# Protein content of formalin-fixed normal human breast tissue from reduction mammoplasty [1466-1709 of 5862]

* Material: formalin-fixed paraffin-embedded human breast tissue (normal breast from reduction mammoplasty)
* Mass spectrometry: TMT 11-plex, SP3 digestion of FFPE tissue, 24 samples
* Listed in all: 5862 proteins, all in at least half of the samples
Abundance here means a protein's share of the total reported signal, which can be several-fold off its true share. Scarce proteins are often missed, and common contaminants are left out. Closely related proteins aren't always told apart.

1466. HEBP1 (Heme-binding protein 1) | 120 ppm
1467. KDM1A (Lysine-specific histone demethylase 1A) | 120 ppm
1468. EPB41L3 (Band 4.1-like protein 3) | 120 ppm
1469. PYCR1 (Pyrroline-5-carboxylate reductase 1, mitochondrial) | 120 ppm
1470. MAPT (Microtubule-associated protein tau) | 120 ppm
1471. FIP1L1 (Pre-mRNA 3'-end-processing factor FIP1) | 120 ppm
1472. CHAMP1 (Chromosome alignment-maintaining phosphoprotein 1) | 110 ppm
1473. PRDX4 (Peroxiredoxin-4) | 110 ppm
1474. SEC16A (Protein transport protein Sec16A) | 110 ppm
1475. S100A8 (Protein S100-A8) | 110 ppm
1476. SRSF9 (Serine/arginine-rich splicing factor 9) | 110 ppm
1477. PHF5A (PHD finger-like domain-containing protein 5A) | 110 ppm
1478. TIAL1 (Nucleolysin TIAR) | 110 ppm
1479. GSTK1 (Glutathione S-transferase kappa 1) | 110 ppm
1480. PDIA5 (Protein disulfide-isomerase A5) | 110 ppm
1481. YKT6 (Synaptobrevin homolog YKT6) | 110 ppm
1482. AHCTF1 (Protein ELYS) | 110 ppm
1483. GCDH (Glutaryl-CoA dehydrogenase, mitochondrial) | 110 ppm
1484. TMSB10 (Thymosin beta-10) | 110 ppm
1485. CPS1 (Carbamoyl-phosphate synthase [ammonia], mitochondrial) | 110 ppm
1486. NCOA5 (Nuclear receptor coactivator 5) | 110 ppm
1487. PRPS2 (Ribose-phosphate pyrophosphokinase 2) | 110 ppm
1488. CLTB (Clathrin light chain B) | 110 ppm
1489. ALCAM (CD166 antigen) | 110 ppm
1490. PMPCB (Mitochondrial-processing peptidase subunit beta) | 110 ppm
1491. SHTN1 (Shootin-1) | 110 ppm
1492. ADD3 (Gamma-adducin) | 110 ppm
1493. DENR (Density-regulated protein) | 110 ppm
1494. CRIP1 (Cysteine-rich protein 1) | 110 ppm
1495. CNBP (CCHC-type zinc finger nucleic acid binding protein) | 110 ppm
1496. STAT5A (Signal transducer and activator of transcription 5A) | 110 ppm
1497. ABCF3 (ATP-binding cassette sub-family F member 3) | 110 ppm
1498. RAD21 (Double-strand-break repair protein rad21 homolog) | 110 ppm
1499. SPAG9 (C-Jun-amino-terminal kinase-interacting protein 4) | 110 ppm
1500. CRIP2 (Cysteine-rich protein 2) | 110 ppm
1501. XPO5 (Exportin-5) | 110 ppm
1502. UQCRB (Cytochrome b-c1 complex subunit 7) | 110 ppm
1503. ADSL (Adenylosuccinate lyase) | 110 ppm
1504. NEDD8 (Ubiquitin-like protein NEDD8) | 110 ppm
1505. COX5B (Cytochrome c oxidase subunit 5B, mitochondrial) | 110 ppm
1506. SH3KBP1 (SH3 domain-containing kinase-binding protein 1) | 110 ppm
1507. GYG1 (Glycogenin-1) | 110 ppm
1508. ME2 (NAD-dependent malic enzyme, mitochondrial) | 110 ppm
1509. RPS6KA3 (Ribosomal protein S6 kinase alpha-3) | 110 ppm
1510. PSAT1 (Phosphoserine aminotransferase) | 110 ppm
1511. CUL2 (Cullin-2) | 110 ppm
1512. HEBP2 (Heme-binding protein 2) | 110 ppm
1513. FBP1 (Fructose-1,6-bisphosphatase 1) | 110 ppm
1514. NAE1 (NEDD8-activating enzyme E1 regulatory subunit) | 110 ppm
1515. GGCT (Gamma-glutamylcyclotransferase) | 110 ppm
1516. WNK1 (Serine/threonine-protein kinase WNK1) | 110 ppm
1517. VPS29 (Vacuolar protein sorting-associated protein 29) | 110 ppm
1518. GTF3C1 (General transcription factor 3C polypeptide 1) | 110 ppm
1519. PCNP (PEST proteolytic signal-containing nuclear protein) | 110 ppm
1520. PRRC2A (Protein PRRC2A) | 110 ppm
1521. UBXN4 (UBX domain-containing protein 4) | 110 ppm
1522. DNAJA2 (DnaJ homolog subfamily A member 2) | 110 ppm
1523. SMC2 (Structural maintenance of chromosomes protein 2) | 110 ppm
1524. PSMA5 (Proteasome subunit alpha type-5) | 110 ppm
1525. CTPS1 (CTP synthase 1) | 110 ppm
1526. CDK12 (Cyclin-dependent kinase 12) | 110 ppm
1527. TIPRL (TIP41-like protein) | 110 ppm
1528. CC2D1A (Coiled-coil and C2 domain-containing protein 1A) | 110 ppm
1529. NDUFS2 (NADH dehydrogenase [ubiquinone] iron-sulfur protein 2, mitochondrial) | 110 ppm
1530. DBI (Acyl-CoA-binding protein) | 110 ppm
1531. EEF1A2 (Elongation factor 1-alpha 2) | 110 ppm
1532. UFD1 (Ubiquitin recognition factor in ER-associated degradation protein 1) | 110 ppm
1533. KIAA1217 (Sickle tail protein homolog) | 110 ppm
1534. ALDH3A2 (Aldehyde dehydrogenase family 3 member A2) | 110 ppm
1535. MANF (Mesencephalic astrocyte-derived neurotrophic factor) | 110 ppm
1536. MAPK3 (Mitogen-activated protein kinase 3) | 110 ppm
1537. PRKCD (Protein kinase C delta type) | 110 ppm
1538. ATP6V1E1 (V-type proton ATPase subunit E 1) | 110 ppm
1539. PSMD9 (26S proteasome non-ATPase regulatory subunit 9) | 110 ppm
1540. AKR1C1 (Aldo-keto reductase family 1 member C1) | 110 ppm
1541. C8G (Complement component C8 gamma chain) | 110 ppm
1542. PITPNA (Phosphatidylinositol transfer protein alpha isoform) | 110 ppm
1543. MTARC2 (Mitochondrial amidoxime reducing component 2) | 110 ppm
1544. F11R (Junctional adhesion molecule A) | 110 ppm
1545. RNF40 (E3 ubiquitin-protein ligase BRE1B) | 110 ppm
1546. GPNMB (Transmembrane glycoprotein NMB) | 110 ppm
1547. SEC13 (Protein SEC13 homolog) | 110 ppm
1548. CUL1 (Cullin-1) | 110 ppm
1549. PPIG (Peptidyl-prolyl cis-trans isomerase G) | 110 ppm
1550. ADIRF (Adipogenesis regulatory factor) | 110 ppm
1551. PALM (Paralemmin-1) | 110 ppm
1552. ARFGAP2 (ADP-ribosylation factor GTPase-activating protein 2) | 110 ppm
1553. IPO9 (Importin-9) | 110 ppm
1554. SIN3A (Paired amphipathic helix protein Sin3a) | 110 ppm
1555. CDK11B (Cyclin-dependent kinase 11B) | 110 ppm
1556. PPP2R2A (Serine/threonine-protein phosphatase 2A 55 kDa regulatory subunit B alpha isoform) | 110 ppm
1557. LRRFIP1 (Leucine-rich repeat flightless-interacting protein 1) | 110 ppm
1558. SFN (14-3-3 protein sigma) | 110 ppm
1559. METAP2 (Methionine aminopeptidase 2) | 110 ppm
1560. HGS (Hepatocyte growth factor-regulated tyrosine kinase substrate) | 110 ppm
1561. C1QB (Complement C1q subcomponent subunit B) | 110 ppm
1562. MRPL11 (Large ribosomal subunit protein uL11m) | 110 ppm
1563. SKIC2 (Superkiller complex protein 2) | 100 ppm
1564. STXBP2 (Syntaxin-binding protein 2) | 100 ppm
1565. PTPRF (Receptor-type tyrosine-protein phosphatase F) | 100 ppm
1566. FTH1 (Ferritin heavy chain) | 100 ppm
1567. DYNC1LI1 (Cytoplasmic dynein 1 light intermediate chain 1) | 100 ppm
1568. TPP1 (Tripeptidyl-peptidase 1) | 100 ppm
1569. SNRPD3 (Small nuclear ribonucleoprotein Sm D3) | 100 ppm
1570. IGKV3D-11 (Immunoglobulin kappa variable 3D-11) | 100 ppm
1571. CMBL (Carboxymethylenebutenolidase homolog) | 100 ppm
1572. ACADSB (Short/branched chain specific acyl-CoA dehydrogenase, mitochondrial) | 100 ppm
1573. FTSJ3 (pre-rRNA 2'-O-ribose RNA methyltransferase FTSJ3) | 100 ppm
1574. CD59 (CD59 glycoprotein) | 100 ppm
1575. MAGOH (Protein mago nashi homolog) | 100 ppm
1576. SUPT5H (Transcription elongation factor SPT5) | 100 ppm
1577. ACAD9 (Complex I assembly factor ACAD9, mitochondrial) | 100 ppm
1578. THOP1 (Thimet oligopeptidase) | 100 ppm
1579. RAB3GAP2 (Rab3 GTPase-activating protein non-catalytic subunit) | 100 ppm
1580. FDPS (Farnesyl pyrophosphate synthase) | 100 ppm
1581. RELA (Transcription factor p65) | 100 ppm
1582. PCCA (Propionyl-CoA carboxylase alpha chain, mitochondrial) | 100 ppm
1583. SVIL (Supervillin) | 100 ppm
1584. C4B (Complement C4-B) | 100 ppm
1585. ARPC5 (Actin-related protein 2/3 complex subunit 5) | 100 ppm
1586. C1QBP (Complement component 1 Q subcomponent-binding protein, mitochondrial) | 100 ppm
1587. MT2A (Metallothionein-2) | 100 ppm
1588. DDX24 (ATP-dependent RNA helicase DDX24) | 100 ppm
1589. MTCH2 (Mitochondrial carrier homolog 2) | 100 ppm
1590. PSMB2 (Proteasome subunit beta type-2) | 100 ppm
1591. DDX18 (ATP-dependent RNA helicase DDX18) | 100 ppm
1592. PPP5C (Serine/threonine-protein phosphatase 5) | 100 ppm
1593. GBP2 (Guanylate-binding protein 2) | 100 ppm
1594. SEC23B (Protein transport protein Sec23B) | 100 ppm
1595. ABHD14B (Putative protein-lysine deacylase ABHD14B) | 100 ppm
1596. MDK (Midkine) | 100 ppm
1597. CCDC86 (Coiled-coil domain-containing protein 86) | 100 ppm
1598. TOMM34 (Mitochondrial import receptor subunit TOM34) | 100 ppm
1599. ABI3BP (Target of Nesh-SH3) | 100 ppm
1600. MLEC (Malectin) | 100 ppm
1601. HLA-DRA (HLA class II histocompatibility antigen, DR alpha chain) | 100 ppm
1602. CLEC3B (Tetranectin) | 100 ppm
1603. DHRS4 (Dehydrogenase/reductase SDR family member 4) | 100 ppm
1604. FAM98B (Protein FAM98B) | 100 ppm
1605. C19orf53 (Leydig cell tumor 10 kDa protein homolog) | 100 ppm
1606. ETHE1 (Persulfide dioxygenase ETHE1, mitochondrial) | 100 ppm
1607. RNF20 (E3 ubiquitin-protein ligase BRE1A) | 100 ppm
1608. ESYT2 (Extended synaptotagmin-2) | 100 ppm
1609. GLYR1 (Cytokine-like nuclear factor N-PAC) | 100 ppm
1610. CDK5RAP3 (CDK5 regulatory subunit-associated protein 3) | 100 ppm
1611. TBL1XR1 (F-box-like/WD repeat-containing protein TBL1XR1) | 100 ppm
1612. SYNE2 (Nesprin-2) | 100 ppm
1613. EIF4A2 (Eukaryotic initiation factor 4A-II) | 100 ppm
1614. P3H1 (Prolyl 3-hydroxylase 1) | 100 ppm
1615. SURF6 (Surfeit locus protein 6) | 100 ppm
1616. CBX5 (Chromobox protein homolog 5) | 100 ppm
1617. QSOX1 (Sulfhydryl oxidase 1) | 100 ppm
1618. SMS (Spermine synthase) | 100 ppm
1619. NUCB1 (Nucleobindin-1) | 100 ppm
1620. ANP32B (Acidic leucine-rich nuclear phosphoprotein 32 family member B) | 100 ppm
1621. G3BP2 (Ras GTPase-activating protein-binding protein 2) | 100 ppm
1622. DNAJC7 (DnaJ homolog subfamily C member 7) | 100 ppm
1623. NUDT21 (Cleavage and polyadenylation specificity factor subunit 5) | 99 ppm
1624. CHERP (Calcium homeostasis endoplasmic reticulum protein) | 99 ppm
1625. ATP1B1 (Sodium/potassium-transporting ATPase subunit beta-1) | 99 ppm
1626. SEC62 (Translocation protein SEC62) | 99 ppm
1627. AK4 (Adenylate kinase 4, mitochondrial) | 99 ppm
1628. KPNA6 (Importin subunit alpha-7) | 99 ppm
1629. AP1B1 (AP-1 complex subunit beta-1) | 99 ppm
1630. PTPN23 (Tyrosine-protein phosphatase non-receptor type 23) | 99 ppm
1631. WDR82 (WD repeat-containing protein 82) | 99 ppm
1632. CCDC47 (PAT complex subunit CCDC47) | 98 ppm
1633. ATP1B3 (Sodium/potassium-transporting ATPase subunit beta-3) | 98 ppm
1634. RAE1 (mRNA export factor RAE1) | 98 ppm
1635. IGF2BP1 (Insulin-like growth factor 2 mRNA-binding protein 1) | 98 ppm
1636. USP10 (Ubiquitin carboxyl-terminal hydrolase 10) | 98 ppm
1637. TPD52 (Tumor protein D52) | 98 ppm
1638. ATP5ME (ATP synthase F(0) complex subunit e, mitochondrial) | 98 ppm
1639. POGZ (Pogo transposable element with ZNF domain) | 98 ppm
1640. SERPINA6 (Corticosteroid-binding globulin) | 98 ppm
1641. PMPCA (Mitochondrial-processing peptidase subunit alpha) | 97 ppm
1642. RTCA (RNA 3'-terminal phosphate cyclase) | 97 ppm
1643. SYMPK (Symplekin) | 97 ppm
1644. NFKB2 (Nuclear factor NF-kappa-B p100 subunit) | 97 ppm
1645. DNAJB6 (DnaJ homolog subfamily B member 6) | 97 ppm
1646. THY1 (Thy-1 membrane glycoprotein) | 97 ppm
1647. SPATS2L (SPATS2-like protein) | 97 ppm
1648. IGLV7-46 (Immunoglobulin lambda variable 7-46) | 97 ppm
1649. NUDCD1 (NudC domain-containing protein 1) | 97 ppm
1650. MESD (LRP chaperone MESD) | 97 ppm
1651. IGHV6-1 (Immunoglobulin heavy variable 6-1) | 97 ppm
1652. ACAA1 (3-ketoacyl-CoA thiolase, peroxisomal) | 97 ppm
1653. FYTTD1 (UAP56-interacting factor) | 97 ppm
1654. MTA1 (Metastasis-associated protein MTA1) | 97 ppm
1655. RHOG (Rho-related GTP-binding protein RhoG) | 96 ppm
1656. PPP2CB (Serine/threonine-protein phosphatase 2A catalytic subunit beta isoform) | 96 ppm
1657. ISOC1 (Isochorismatase domain-containing protein 1) | 96 ppm
1658. SYNPO2 (Synaptopodin-2) | 96 ppm
1659. SUPT6H (Transcription elongation factor SPT6) | 96 ppm
1660. NUP205 (Nuclear pore complex protein Nup205) | 96 ppm
1661. RPS27 (Small ribosomal subunit protein eS27) | 96 ppm
1662. NCBP1 (Nuclear cap-binding protein subunit 1) | 96 ppm
1663. CUL5 (Cullin-5) | 95 ppm
1664. MRPS9 (Small ribosomal subunit protein uS9m) | 95 ppm
1665. PPP1R7 (Protein phosphatase 1 regulatory subunit 7) | 95 ppm
1666. SFXN1 (Sideroflexin-1) | 95 ppm
1667. PTMS (Parathymosin) | 95 ppm
1668. SOD3 (Extracellular superoxide dismutase [Cu-Zn]) | 95 ppm
1669. MRPS5 (Small ribosomal subunit protein uS5m) | 95 ppm
1670. DCTN4 (Dynactin subunit 4) | 95 ppm
1671. PGM3 (Phosphoacetylglucosamine mutase) | 95 ppm
1672. VWA5A (von Willebrand factor A domain-containing protein 5A) | 95 ppm
1673. GATD3B (Glutamine amidotransferase-like class 1 domain-containing protein 3B, mitochondrial) | 95 ppm
1674. CRNKL1 (Crooked neck-like protein 1) | 94 ppm
1675. AP2A2 (AP-2 complex subunit alpha-2) | 94 ppm
1676. GMPPB (Mannose-1-phosphate guanylyltransferase catalytic subunit beta) | 94 ppm
1677. CDKN2AIP (CDKN2A-interacting protein) | 94 ppm
1678. STX7 (Syntaxin-7) | 94 ppm
1679. MYO9B (Unconventional myosin-IXb) | 94 ppm
1680. MAP2K1 (Dual specificity mitogen-activated protein kinase kinase 1) | 94 ppm
1681. PCYT1A (Choline-phosphate cytidylyltransferase A) | 94 ppm
1682. NME3 (Nucleoside diphosphate kinase 3) | 93 ppm
1683. ITGA1 (Integrin alpha-1) | 93 ppm
1684. DTYMK (Thymidylate kinase) | 93 ppm
1685. HCLS1 (Hematopoietic lineage cell-specific protein) | 93 ppm
1686. SRSF5 (Serine/arginine-rich splicing factor 5) | 93 ppm
1687. SPCS2 (Signal peptidase complex subunit 2) | 93 ppm
1688. LANCL1 (Glutathione S-transferase LANCL1) | 93 ppm
1689. SNRPG (Small nuclear ribonucleoprotein G) | 93 ppm
1690. SCCPDH (Saccharopine dehydrogenase-like oxidoreductase) | 93 ppm
1691. CMPK1 (UMP-CMP kinase) | 93 ppm
1692. THYN1 (Thymocyte nuclear protein 1) | 93 ppm
1693. ACBD3 (Golgi resident protein GCP60) | 93 ppm
1694. SUGP2 (SURP and G-patch domain-containing protein 2) | 93 ppm
1695. ROCK1 (Rho-associated protein kinase 1) | 92 ppm
1696. EPB41 (Protein 4.1) | 92 ppm
1697. PSMA2 (Proteasome subunit alpha type-2) | 92 ppm
1698. KIF13B (Kinesin-like protein KIF13B) | 92 ppm
1699. UBA3 (NEDD8-activating enzyme E1 catalytic subunit) | 92 ppm
1700. MMUT (Methylmalonyl-CoA mutase, mitochondrial) | 92 ppm
1701. UMPS (Uridine 5'-monophosphate synthase) | 92 ppm
1702. TPPP3 (Tubulin polymerization-promoting protein family member 3) | 92 ppm
1703. CPSF1 (Cleavage and polyadenylation specificity factor subunit 1) | 92 ppm
1704. PSMB3 (Proteasome subunit beta type-3) | 92 ppm
1705. NAPRT (Nicotinate phosphoribosyltransferase) | 92 ppm
1706. DDRGK1 (DDRGK domain-containing protein 1) | 92 ppm
1707. SCFD1 (Sec1 family domain-containing protein 1) | 92 ppm
1708. PYM1 (Partner of Y14 and mago) | 92 ppm
1709. PTPA (Serine/threonine-protein phosphatase 2A activator) | 92 ppm